# Dok3, Docking protein 3, Rattus norvegicus

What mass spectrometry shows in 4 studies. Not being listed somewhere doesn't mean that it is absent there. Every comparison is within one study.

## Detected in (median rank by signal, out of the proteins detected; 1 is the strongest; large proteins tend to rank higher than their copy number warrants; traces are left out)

* NR8383 macrophages — rank 270 of 1300 (1 study)
* NR8383 cells — rank 480 of 3700 (2 studies, 320 to 650)

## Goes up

* 3 h after oleic acid vs before treatment, in lung tissue of rats: 1.8× (n=3)
* 6 h after oleic acid vs before treatment, in lung tissue of rats: 1.9× (n=3)